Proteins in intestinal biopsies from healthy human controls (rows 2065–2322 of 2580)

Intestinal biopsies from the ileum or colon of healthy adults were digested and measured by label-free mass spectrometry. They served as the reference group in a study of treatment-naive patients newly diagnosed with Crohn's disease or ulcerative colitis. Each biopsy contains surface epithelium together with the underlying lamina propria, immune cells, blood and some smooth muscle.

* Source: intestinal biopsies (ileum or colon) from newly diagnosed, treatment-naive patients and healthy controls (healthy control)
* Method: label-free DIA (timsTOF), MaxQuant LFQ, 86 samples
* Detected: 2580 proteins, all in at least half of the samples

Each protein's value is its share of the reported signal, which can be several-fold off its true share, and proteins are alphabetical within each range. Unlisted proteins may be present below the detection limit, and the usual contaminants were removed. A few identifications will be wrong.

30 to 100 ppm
ABCD4 (Lysosomal cobalamin transporter ABCD4) [O14678]; ABCF1 (ATP-binding cassette sub-family F member 1) [Q8NE71]; ABRAXAS2 (BRISC complex subunit Abraxas 2) [Q15018]; ACBD5 (Acyl-CoA-binding domain-containing protein 5) [Q5T8D3]; ADAM10 (Disintegrin and metalloproteinase domain-containing protein 10) [O14672]; ADSL (Adenylosuccinate lyase) [P30566]; AFG2B (ATPase family gene 2 protein homolog B) [Q9BVQ7]; AMN (Protein amnionless) [Q9BXJ7]; ANK3 (Ankyrin-3) [Q12955]; ANKHD1 (Ankyrin repeat and KH domain-containing protein 1) [Q8IWZ3]; ANO9 (Anoctamin-9) [A1A5B4]; AP5S1 (AP-5 complex subunit sigma-1) [Q9NUS5]; APOA4 (Apolipoprotein A-IV) [P06727]; ARAP1 (Arf-GAP with Rho-GAP domain, ANK repeat and PH domain-containing protein 1) [Q96P48]; ASPSCR1 (Tether containing UBX domain for GLUT4) [Q9BZE9]; BCL2L13 (Bcl-2-like protein 13) [Q9BXK5].
BCS1L (Mitochondrial chaperone BCS1) [Q9Y276]; BICDL2 (BICD family-like cargo adapter 2) [A1A5D9]; BSG (Basigin) [P35613]; BTD (Biotinidase) [P43251]; BYSL (Bystin) [Q13895]; C11orf54 (Ester hydrolase C11orf54) [Q9H0W9]; C19orf25 (UPF0449 protein C19orf25) [Q9UFG5]; C1QB (Complement C1q subcomponent subunit B) [P02746]; C1QBP (Complement component 1 Q subcomponent-binding protein, mitochondrial) [Q07021]; CA12 (Carbonic anhydrase 12) [O43570]; CAPZB (F-actin-capping protein subunit beta) [P47756]; CARS2 (Probable cysteine--tRNA ligase, mitochondrial) [Q9HA77]; CAVIN1 (Caveolae-associated protein 1) [Q6NZI2]; CEACAM1 (Cell adhesion molecule CEACAM1) [P13688]; CELF1 (CUGBP Elav-like family member 1) [Q92879]; CFH (Complement factor H) [P08603].
CHKB (Choline/ethanolamine kinase) [Q9Y259]; CISD1 (CDGSH iron-sulfur domain-containing protein 1) [Q9NZ45]; CLASP2 (CLIP-associating protein 2) [O75122]; CLC (Galectin-10) [Q05315]; CNOT7 (CCR4-NOT transcription complex subunit 7) [Q9UIV1]; COG6 (Conserved oligomeric Golgi complex subunit 6) [Q9Y2V7]; COL6A5 (Collagen alpha-5(VI) chain) [A8TX70]; CORO2A (Coronin-2A) [Q92828]; COX6C (Cytochrome c oxidase subunit 6C) [P09669]; CRAT (Carnitine O-acetyltransferase) [P43155]; CSDE1 (Cold shock domain-containing protein E1) [O75534]; CSNK1A1 (Casein kinase I isoform alpha) [P48729]; CSTF2T (Cleavage stimulation factor subunit 2 tau variant) [Q9H0L4]; CUL3 (Cullin-3) [Q13618]; DAP3 (Small ribosomal subunit protein mS29) [P51398]; DCTN2 (Dynactin subunit 2) [Q13561].
DDHD2 (Triacylglycerol hydrolase DDHD2) [O94830]; DDI2 (Protein DDI1 homolog 2) [Q5TDH0]; DDX23 (Probable ATP-dependent RNA helicase DDX23) [Q9BUQ8]; DEF6 (Differentially expressed in FDCP 6 homolog) [Q9H4E7]; DEFA5 (Defensin alpha 5) [Q01523]; DGAT1 (Diacylglycerol O-acyltransferase 1) [O75907]; DHRS1 (Dehydrogenase/reductase SDR family member 1) [Q96LJ7]; DIP2B (Disco-interacting protein 2 homolog B) [Q9P265]; DLD (Dihydrolipoyl dehydrogenase, mitochondrial) [P09622]; DNAJC11 (DnaJ homolog subfamily C member 11) [Q9NVH1]; DYNC1I2 (Cytoplasmic dynein 1 intermediate chain 2) [Q13409]; ECHDC1 (Ethylmalonyl-CoA decarboxylase) [Q9NTX5]; EDEM2 (ER degradation-enhancing alpha-mannosidase-like protein 2) [Q9BV94]; EIF2B4 (Translation initiation factor eIF2B subunit delta) [Q9UI10]; EIF3G (Eukaryotic translation initiation factor 3 subunit G) [O75821]; EIF4G1 (Eukaryotic translation initiation factor 4 gamma 1) [Q04637].
EIF5 (Eukaryotic translation initiation factor 5) [P55010]; ELF1 (ETS-related transcription factor Elf-1) [P32519]; ENGASE (Cytosolic endo-beta-N-acetylglucosaminidase) [Q8NFI3]; FAM3D (Protein FAM3D) [Q96BQ1]; FBLN2 (Fibulin-2) [P98095]; FGL2 (Fibroleukin) [Q14314]; FKBP11 (Peptidyl-prolyl cis-trans isomerase FKBP11) [Q9NYL4]; FMNL1 (Formin-like protein 1) [O95466]; FXR2 (RNA-binding protein FXR2) [P51116]; FYCO1 (FYVE and coiled-coil domain-containing protein 1) [Q9BQS8]; GCG (Pro-glucagon) [P01275]; GDI1 (Rab GDP dissociation inhibitor alpha) [P31150]; GDPGP1 (GDP-D-glucose phosphorylase 1) [Q6ZNW5]; GEMIN5 (Gem-associated protein 5) [Q8TEQ6]; GGCT (Gamma-glutamylcyclotransferase) [O75223]; GLYR1 (Cytokine-like nuclear factor N-PAC) [Q49A26].
GOLGA4 (Golgin subfamily A member 4) [Q13439]; GOLM1 (Golgi membrane protein 1) [Q8NBJ4]; GRSF1 (G-rich sequence factor 1) [Q12849]; GSTO1 (Glutathione S-transferase omega-1) [P78417]; HDAC6 (Protein deacetylase HDAC6) [Q9UBN7]; HGH1 (Protein HGH1 homolog) [Q9BTY7]; HMGB2 (High mobility group protein B2) [P26583]; HMOX2 (Heme oxygenase 2) [P30519]; HTT (Huntingtin) [P42858]; IARS2 (Isoleucine--tRNA ligase, mitochondrial) [Q9NSE4]; IGF2R (Cation-independent mannose-6-phosphate receptor) [P11717]; IGLV8-61 (Immunoglobulin lambda variable 8-61) [A0A075B6I0]; IMPA1 (Inositol monophosphatase 1) [P29218]; ISOC1 (Isochorismatase domain-containing protein 1) [Q96CN7]; ITLN2 (Intelectin-2) [Q8WWU7]; KIF5B (Kinesin-1 heavy chain) [P33176].
KNG1 (Kininogen-1) [P01042]; LAG3 (Lymphocyte activation gene 3 protein) [P18627]; LAIR1 (Leukocyte-associated immunoglobulin-like receptor 1) [Q6GTX8]; LAMA4 (Laminin subunit alpha-4) [Q16363]; LAMP1 (Lysosome-associated membrane glycoprotein 1) [P11279]; LAMTOR1 (Ragulator complex protein LAMTOR1) [Q6IAA8]; LHPP (Phospholysine phosphohistidine inorganic pyrophosphate phosphatase) [Q9H008]; LRCH1 (Leucine-rich repeat and calponin homology domain-containing protein 1) [Q9Y2L9]; LUZP1 (Leucine zipper protein 1) [Q86V48]; LYN (Tyrosine-protein kinase Lyn) [P07948]; MAN2A1 (Alpha-mannosidase 2) [Q16706]; MCAM (Cell surface glycoprotein MUC18) [P43121]; MDN1 (Midasin) [Q9NU22]; MDP1 (Magnesium-dependent phosphatase 1) [Q86V88]; MLPH (Melanophilin) [Q9BV36]; MLST8 (Target of rapamycin complex subunit LST8) [Q9BVC4].
MOCS3 (Adenylyltransferase and sulfurtransferase MOCS3) [O95396]; MON1B (Vacuolar fusion protein MON1 homolog B) [Q7L1V2]; MRPS26 (Small ribosomal subunit protein mS26) [Q9BYN8]; MTA3 (Metastasis-associated protein MTA3) [Q9BTC8]; MXRA5 (Matrix-remodeling-associated protein 5) [Q9NR99]; MYLK (Myosin light chain kinase, smooth muscle) [Q15746]; MYO5B (Unconventional myosin-Vb) [Q9ULV0]; NAGA (Alpha-N-acetylgalactosaminidase) [P17050]; NAXD (ATP-dependent (S)-NAD(P)H-hydrate dehydratase) [Q8IW45]; NBAS (NBAS subunit of NRZ tethering complex) [A2RRP1]; NCK2 (Cytoplasmic protein NCK2) [O43639]; NCKAP1 (Nck-associated protein 1) [Q9Y2A7]; NECTIN2 (Nectin-2) [Q92692]; NEK9 (Serine/threonine-protein kinase Nek9) [Q8TD19]; NELFE (Negative elongation factor E) [P18615]; NOL6 (Nucleolar protein 6) [Q9H6R4].
NUP133 (Nuclear pore complex protein Nup133) [Q8WUM0]; ODR4 (Protein odr-4 homolog) [Q5SWX8]; OLA1 (Obg-like ATPase 1) [Q9NTK5]; PCYOX1 (Prenylcysteine oxidase 1) [Q9UHG3]; PDAP1 (28 kDa heat- and acid-stable phosphoprotein) [Q13442]; PDGFRB (Platelet-derived growth factor receptor beta) [P09619]; PGS1 (CDP-diacylglycerol--glycerol-3-phosphate 3-phosphatidyltransferase, mitochondrial) [Q32NB8]; PHGDH (D-3-phosphoglycerate dehydrogenase) [O43175]; PHLDB1 (Pleckstrin homology-like domain family B member 1) [Q86UU1]; PIK3R4 (Phosphoinositide 3-kinase regulatory subunit 4) [Q99570]; PITHD1 (PITH domain-containing protein 1) [Q9GZP4]; PLOD2 (Procollagen-lysine,2-oxoglutarate 5-dioxygenase 2) [O00469]; PNKP (Bifunctional polynucleotide phosphatase/kinase) [Q96T60]; PPP1R18 (Phostensin) [Q6NYC8]; PPP1R21 (Protein phosphatase 1 regulatory subunit 21) [Q6ZMI0]; PRKAR2B (cAMP-dependent protein kinase type II-beta regulatory subunit) [P31323].
PRKRA (Interferon-inducible double-stranded RNA-dependent protein kinase activator A) [O75569]; PRPF4 (U4/U6 small nuclear ribonucleoprotein Prp4) [O43172]; PRRC1 (Protein PRRC1) [Q96M27]; PSIP1 (PC4 and SFRS1-interacting protein) [O75475]; PSMB10 (Proteasome subunit beta type-10) [P40306]; PSMC5 (26S proteasome regulatory subunit 8) [P62195]; PSMD12 (26S proteasome non-ATPase regulatory subunit 12) [O00232]; PSMD13 (26S proteasome non-ATPase regulatory subunit 13) [Q9UNM6]; PTDSS1 (Phosphatidylserine synthase 1) [P48651]; PTER (N-acetyltaurine hydrolase) [Q96BW5]; PTX3 (Pentraxin-related protein PTX3) [P26022]; PXDN (Peroxidasin homolog) [Q92626]; PYCR1 (Pyrroline-5-carboxylate reductase 1, mitochondrial) [P32322]; QPCTL (Glutaminyl-peptide cyclotransferase-like protein) [Q9NXS2]; RAB8B (Ras-related protein Rab-8B) [Q92930]; RABEP1 (Rab GTPase-binding effector protein 1) [Q15276].
RBM12 (RNA-binding protein 12) [Q9NTZ6]; RELCH (RAB11-binding protein RELCH) [Q9P260]; RETSAT (All-trans-retinol 13,14-reductase) [Q6NUM9]; RHOA (Transforming protein RhoA) [P61586]; RNF40 (E3 ubiquitin-protein ligase BRE1B) [O75150]; RPL36AL (Ribosomal protein eL42-like) [Q969Q0]; RPS6KA3 (Ribosomal protein S6 kinase alpha-3) [P51812]; RTN4IP1 (NAD(P)H oxidoreductase RTN4IP1, mitochondrial) [Q8WWV3]; SAFB2 (Scaffold attachment factor B2) [Q14151]; SEC11C (Signal peptidase complex catalytic subunit SEC11C) [Q9BY50]; SELENOO (Protein adenylyltransferase SelO, mitochondrial) [Q9BVL4]; SFN (14-3-3 protein sigma) [P31947]; SHFL (Shiftless antiviral inhibitor of ribosomal frameshifting protein) [Q9NUL5]; SKIC2 (Superkiller complex protein 2) [Q15477]; SLC25A10 (Mitochondrial dicarboxylate carrier) [Q9UBX3]; SMC1A (Structural maintenance of chromosomes protein 1A) [Q14683].
SNRPA (U1 small nuclear ribonucleoprotein A) [P09012]; SNRPB2 (U2 small nuclear ribonucleoprotein B'') [P08579]; SNRPN (Small nuclear ribonucleoprotein-associated protein N) [P63162]; SNX9 (Sorting nexin-9) [Q9Y5X1]; SORBS3 (Vinexin) [O60504]; SOS1 (Son of sevenless homolog 1) [Q07889]; SRCAP (Helicase SRCAP) [Q6ZRS2]; SRPRB (Signal recognition particle receptor subunit beta) [Q9Y5M8]; SSH3 (Protein phosphatase Slingshot homolog 3) [Q8TE77]; SSR1 (Translocon-associated protein subunit alpha) [P43307]; ST6GALNAC6 (Alpha-N-acetylgalactosaminide alpha-2,6-sialyltransferase 6) [Q969X2]; STAG2 (Cohesin subunit SA-2) [Q8N3U4]; STARD10 (START domain-containing protein 10) [Q9Y365]; SUGCT (Succinyl-CoA:glutarate CoA-transferase) [Q9HAC7]; SULT2A1 (Sulfotransferase 2A1) [Q06520]; SUMO1 (Small ubiquitin-related modifier 1) [P63165].
SUPT6H (Transcription elongation factor SPT6) [Q7KZ85]; TAB1 (TGF-beta-activated kinase 1 and MAP3K7-binding protein 1) [Q15750]; TAPBP (Tapasin) [O15533]; TARBP1 (tRNA (guanosine(18)-2'-O)-methyltransferase TARBP1) [Q13395]; TBC1D9B (TBC1 domain family member 9B) [Q66K14]; TEX10 (Testis-expressed protein 10) [Q9NXF1]; TFB1M (Dimethyladenosine transferase 1, mitochondrial) [Q8WVM0]; THOC6 (THO complex subunit 6) [Q86W42]; THSD4 (Thrombospondin type-1 domain-containing protein 4) [Q6ZMP0]; TMC5 (Transmembrane channel-like protein 5) [Q6UXY8]; TOR1AIP1 (Torsin-1A-interacting protein 1) [Q5JTV8]; TRIM14 (Tripartite motif-containing protein 14) [Q14142]; TRIM47 (E3 ubiquitin-protein ligase TRIM47) [Q96LD4]; TRIP12 (E3 ubiquitin-protein ligase TRIP12) [Q14669]; TRRAP (Transformation/transcription domain-associated protein) [Q9Y4A5]; TUBAL3 (Tubulin alpha chain-like 3) [A6NHL2].
UAP1 (UDP-N-acetylhexosamine pyrophosphorylase) [Q16222]; UBL7 (Ubiquitin-like protein 7) [Q96S82]; UBQLN4 (Ubiquilin-4) [Q9NRR5]; USE1 (Vesicle transport protein USE1) [Q9NZ43]; VMA12 (Vacuolar ATPase assembly protein VMA12) [Q8N511]; WDR36 (WD repeat-containing protein 36) [Q8NI36]; WIPF1 (WAS/WASL-interacting protein family member 1) [O43516]; YLPM1 (YLP motif-containing protein 1) [P49750]; YTHDC1 (YTH domain-containing protein 1) [Q96MU7].

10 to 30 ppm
ALDH1L1 (Cytosolic 10-formyltetrahydrofolate dehydrogenase) [O75891]; ALG5 (Dolichyl-phosphate beta-glucosyltransferase) [Q9Y673]; ANAPC1 (Anaphase-promoting complex subunit 1) [Q9H1A4]; ARPC1B (Actin-related protein 2/3 complex subunit 1B) [O15143]; CLSTN1 (Calsyntenin-1) [O94985]; COA3 (Cytochrome c oxidase assembly factor 3 homolog, mitochondrial) [Q9Y2R0]; CPSF7 (Cleavage and polyadenylation specificity factor subunit 7) [Q8N684]; CUX1 (Protein CASP) [Q13948]; DAZAP1 (DAZ-associated protein 1) [Q96EP5]; DNAJC7 (DnaJ homolog subfamily C member 7) [Q99615]; EML3 (Echinoderm microtubule-associated protein-like 3) [Q32P44]; FKBP8 (Peptidyl-prolyl cis-trans isomerase FKBP8) [Q14318]; FMOD (Fibromodulin) [Q06828]; GGT5 (Glutathione hydrolase 5 proenzyme) [P36269]; GOLGA3 (Golgin subfamily A member 3) [Q08378]; GPT (Alanine aminotransferase 1) [P24298]; GRAP2 (GRB2-related adapter protein 2) [O75791]; GTPBP4 (GTP-binding protein 4) [Q9BZE4]; HINT1 (Adenosine 5'-monophosphoramidase HINT1) [P49773]; HLA-F (HLA class I histocompatibility antigen, alpha chain F) [P30511]; HSPBP1 (Hsp70-binding protein 1) [Q9NZL4]; HSPH1 (Heat shock protein 105 kDa) [Q92598]; ITPRID2 (Protein ITPRID2) [P28290]; KCTD14 (BTB/POZ domain-containing protein KCTD14) [Q9BQ13]; KTN1 (Kinectin) [Q86UP2]; KYNU (Kynureninase) [Q16719].
LBR (Delta(14)-sterol reductase LBR) [Q14739]; LRRFIP1 (Leucine-rich repeat flightless-interacting protein 1) [Q32MZ4]; MRPL24 (Large ribosomal subunit protein uL24m) [Q96A35]; PIP4K2C (Phosphatidylinositol 5-phosphate 4-kinase type-2 gamma) [Q8TBX8]; PLPBP (Pyridoxal phosphate homeostasis protein) [O94903]; PPP3CA (Protein phosphatase 3 catalytic subunit alpha) [Q08209]; RANBP2 (E3 SUMO-protein ligase RanBP2) [P49792]; SARG (Specifically androgen-regulated gene protein) [Q9BW04]; SEC11A (Signal peptidase complex catalytic subunit SEC11A) [P67812]; SF3B1 (Splicing factor 3B subunit 1) [O75533]; SLC6A19 (Sodium-dependent neutral amino acid transporter B(0)AT1) [Q695T7]; SNRPG (Small nuclear ribonucleoprotein G) [P62308]; SYTL1 (Synaptotagmin-like protein 1) [Q8IYJ3]; TNS2 (Tensin-2) [Q63HR2]; TP53RK (EKC/KEOPS complex subunit TP53RK) [Q96S44].